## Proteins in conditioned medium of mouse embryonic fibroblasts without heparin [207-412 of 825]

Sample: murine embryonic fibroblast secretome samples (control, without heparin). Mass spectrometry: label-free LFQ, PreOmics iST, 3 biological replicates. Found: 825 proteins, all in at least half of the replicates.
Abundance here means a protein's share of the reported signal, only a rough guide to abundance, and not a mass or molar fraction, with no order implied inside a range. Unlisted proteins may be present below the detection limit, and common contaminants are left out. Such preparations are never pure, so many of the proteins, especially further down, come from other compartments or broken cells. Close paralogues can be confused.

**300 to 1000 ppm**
Gene	Protein name
Acat2	Acetyl-CoA acetyltransferase, cytosolic
Actr2	Actin-related protein 2
Actr3	Actin-related protein 3
Adam15	Disintegrin and metalloproteinase domain-containing protein 15
Adamts1	A disintegrin and metalloproteinase with thrombospondin motifs 1
Adss2	Adenylosuccinate synthetase isozyme 2
Afg2a/Katnal2	ATPase family gene 2 protein homolog A
Ahnak2	
Anxa1	Annexin A1
Anxa2	Annexin A2
Arcn1	Coatomer subunit delta
Arsa	Arylsulfatase A
Asah1	Acid ceramidase
Atic	Bifunctional purine biosynthesis protein ATIC
Atox1	Copper transport protein ATOX1
Atp6ap2	Renin receptor
B4galt1	Beta-1,4-galactosyltransferase 1
C1s1/C1s2	Complement C1s-1 subcomponent
Cacybp	Calcyclin-binding protein
Cald1	Caldesmon 1
Capg	Macrophage-capping protein
Capza1	F-actin-capping protein subunit alpha-1
Cbx3	Chromobox protein homolog 3
Cct2	T-complex protein 1 subunit beta
Cct6a	T-complex protein 1 subunit zeta
Cct8	T-complex protein 1 subunit theta
Cd109	CD109 antigen
Cdk1	Cyclin-dependent kinase 1
Cfl2	Cofilin-2
Clic1	Chloride intracellular channel protein 1
Cltc	Clathrin heavy chain 1
Col12a1	Collagen alpha-1(XII) chain
Col4a5	
Colec12	Collectin-12
Coro1c	Coronin-1C
Cpq	Carboxypeptidase Q
Cse1l	Exportin-2
Cspg4	Chondroitin sulfate proteoglycan 4
Ctbs	Di-N-acetylchitobiase
Ctsd	Cathepsin D
Dars1	Aspartate--tRNA ligase, cytoplasmic
Dcps	m7GpppX diphosphatase
Dpp7	Dipeptidyl peptidase 2
Dpysl3	Dihydropyrimidinase-related protein 3
Dstn	Destrin
Efemp2	EGF-containing fibulin-like extracellular matrix protein 2
Eif1/Eif1b	Eukaryotic translation initiation factor 1
Eif2s3x	Eukaryotic translation initiation factor 2 subunit 3, X-linked
Eif3b	Eukaryotic translation initiation factor 3 subunit B
Eif3i	Eukaryotic translation initiation factor 3 subunit I
Eif4a1/Eif4a2	Eukaryotic initiation factor 4A-I
Eif4b	Eukaryotic translation initiation factor 4B
Eif4e	Eukaryotic translation initiation factor 4E
Eif6	Eukaryotic translation initiation factor 6
Eno3	Beta-enolase
Erfe	Erythroferrone
Esd	S-formylglutathione hydrolase
Ezr	Ezrin
Fabp5	Fatty acid-binding protein 5
Fbln5	Fibulin-5
Fdps	Farnesyl pyrophosphate synthase
Fkbp4	Peptidyl-prolyl cis-trans isomerase FKBP4
Fkbp9	Peptidyl-prolyl cis-trans isomerase FKBP9
Flnc	Filamin-C
Gaa	Lysosomal alpha-glucosidase
Galns	N-acetylgalactosamine-6-sulfatase
Glo1	Lactoylglutathione lyase
Glrx3	Glutaredoxin-3
Gm2a	Ganglioside GM2 activator
Got1	Aspartate aminotransferase, cytoplasmic
Grn	Progranulin
Gspt1	Eukaryotic peptide chain release factor GTP-binding subunit ERF3A
Gstm1	Glutathione S-transferase Mu 1
Gsto1	Glutathione S-transferase omega-1
Hdgf	Hepatoma-derived growth factor
Hmgb2	High mobility group protein B2
Hnrnpa3	Heterogeneous nuclear ribonucleoprotein A3
Hnrnpab	Heterogeneous nuclear ribonucleoprotein A/B
Hnrnpc	Heterogeneous nuclear ribonucleoproteins C1/C2
Hnrnpd	Heterogeneous nuclear ribonucleoprotein D0
Hnrnpf	Heterogeneous nuclear ribonucleoprotein F
Hnrnpk	Heterogeneous nuclear ribonucleoprotein K
Hnrnpl	Heterogeneous nuclear ribonucleoprotein L
Hsp90b1	Endoplasmin
Hspa4	Heat shock 70 kDa protein 4
Hspa5	Endoplasmic reticulum chaperone BiP
Hspe1	10 kDa heat shock protein, mitochondrial
Idh1	Isocitrate dehydrogenase [NADP] cytoplasmic
Ifi30	Gamma-interferon-inducible lysosomal thiol reductase
Il1rl1	Interleukin-1 receptor-like 1
Ipo5	Importin-5
Iqgap1	Ras GTPase-activating-like protein IQGAP1
Itm2b	Integral membrane protein 2B
Kars1	Lysine--tRNA ligase
Kpnb1	Importin subunit beta-1
Lama5	Laminin subunit alpha-5
Lamb1	Laminin subunit beta-1
Lamc1	Laminin subunit gamma-1
Ldlr	Low-density lipoprotein receptor
Lipa	Lysosomal acid lipase/cholesteryl ester hydrolase
Lmnb1	Lamin-B1
Loxl3	Lysyl oxidase homolog 3
Loxl4	Lysyl oxidase homolog 4
Lrp2	Low-density lipoprotein receptor-related protein 2
Lta4h	Leukotriene A-4 hydrolase
Magohb/Magoh	Protein mago nashi homolog 2
Manf	Mesencephalic astrocyte-derived neurotrophic factor
Mapre1	Microtubule-associated protein RP/EB family member 1
Matn2	Matrilin-2
Mcfd2	Multiple coagulation factor deficiency protein 2 homolog
Mcm6	DNA replication licensing factor MCM6
Mdh1	Malate dehydrogenase, cytoplasmic
Mfge8	Lactadherin
Minpp1	Multiple inositol polyphosphate phosphatase 1
Mtpn	Myotrophin
Myl12b/Myl9	Myosin regulatory light chain 12B
Ncl	Nucleolin
Nono	Non-POU domain-containing octamer-binding protein
Nrp2	Neuropilin-2
Nsfl1c	NSFL1 cofactor p47
Nudc	Nuclear migration protein nudC
P4ha1	Prolyl 4-hydroxylase subunit alpha-1
Pa2g4	Proliferation-associated protein 2G4
Pabpc1	Polyadenylate-binding protein 1
Pafah1b2	Platelet-activating factor acetylhydrolase IB subunit alpha2
Pcbp1	Poly(rC)-binding protein 1
Pdlim1	PDZ and LIM domain protein 1
Pea15	Astrocytic phosphoprotein PEA-15
Pgls	6-phosphogluconolactonase
Pla2g7	Platelet-activating factor acetylhydrolase
Plin3	Perilipin-3
Plod1	Procollagen-lysine,2-oxoglutarate 5-dioxygenase 1
Pls3	Plastin-3
Pltp	Phospholipid transfer protein
Pnp	Purine nucleoside phosphorylase
Ppid	Peptidyl-prolyl cis-trans isomerase D
Ppp2ca/Ppp2cb	Serine/threonine-protein phosphatase 2A catalytic subunit alpha isoform
Ppp2r1a	Serine/threonine-protein phosphatase 2A 65 kDa regulatory subunit A alpha isoform
Ppt1	Palmitoyl-protein thioesterase 1
Prcp	Lysosomal Pro-X carboxypeptidase
Prdx5	Peroxiredoxin-5, mitochondrial
Prpf19	Pre-mRNA-processing factor 19
Psma2	Proteasome subunit alpha type-2
Psma4	Proteasome subunit alpha type-4
Psmb3	Proteasome subunit beta type-3
Psmb4	Proteasome subunit beta type-4
Psmb6	Proteasome subunit beta type-6
Psmb7	Proteasome subunit beta type-7
Psmd5	26S proteasome non-ATPase regulatory subunit 5
Psme1	Proteasome activator complex subunit 1
Psph	Phosphoserine phosphatase
Ptma	Prothymosin alpha
Ptprk	Receptor-type tyrosine-protein phosphatase kappa
Rab11b/Rab11a	Ras-related protein Rab-11B
Rack1	Small ribosomal subunit protein RACK1
Rad23b	UV excision repair protein RAD23 homolog B
Rbm8a	RNA-binding protein 8A
Rbmxl1/Rbmx	RNA binding motif protein, X-linked-like-1
Rnaset2b/Rnaset2a	Ribonuclease T2-B
Rpl5	Large ribosomal subunit protein uL18
Rplp0	Large ribosomal subunit protein uL10
Rps10	Small ribosomal subunit protein eS10
Rps21	Small ribosomal subunit protein eS21
Sars1	Serine--tRNA ligase, cytoplasmic
Septin2	Septin-2
Septin7	Septin-7
Serbp1	SERPINE1 mRNA-binding protein 1
Serpinf1	Pigment epithelium-derived factor
Sfpq	Splicing factor, proline- and glutamine-rich
Sgta	Small glutamine-rich tetratricopeptide repeat-containing protein alpha
Skp1	S-phase kinase-associated protein 1
Sptan1	Spectrin alpha chain, non-erythrocytic 1
Sptbn1	Spectrin beta chain, non-erythrocytic 1
Srm	Spermidine synthase
Stmn1	Stathmin
Strap	Serine-threonine kinase receptor-associated protein
Tagln	Transgelin
Taldo1	Transaldolase
Tardbp	TAR DNA-binding protein 43
Tbca	Tubulin-specific chaperone A
Tgfbi	Transforming growth factor-beta-induced protein ig-h3
Thbs1	Thrombospondin-1
Timp2	Metalloproteinase inhibitor 2
Tinagl1	Tubulointerstitial nephritis antigen-like
Tln1	Talin-1
Tmpo	Lamina-associated polypeptide 2, isoforms beta/delta/epsilon/gamma
Tnc	Tenascin
Tpm2	Tropomyosin beta chain
Tpp1	Tripeptidyl-peptidase 1
Tsn	Translin
Tubb4b	Tubulin beta-4B chain
Txndc5	Thioredoxin domain-containing protein 5
Txnl1	Thioredoxin-like protein 1
Uba1	Ubiquitin-like modifier-activating enzyme 1
Ube2k	Ubiquitin-conjugating enzyme E2 K
Ube2v2/Ube2v1	Ubiquitin-conjugating enzyme E2 variant 2
Usp14	Ubiquitin carboxyl-terminal hydrolase 14
Vapa	Vesicle-associated membrane protein-associated protein A
Vasn	Vasorin
Vcam1	Vascular cell adhesion protein 1
Vcl	Vinculin
Vps29	Vacuolar protein sorting-associated protein 29
Vps35	Vacuolar protein sorting-associated protein 35
Xpo1	Exportin-1
Ywhah	14-3-3 protein eta
Ywhaq	14-3-3 protein theta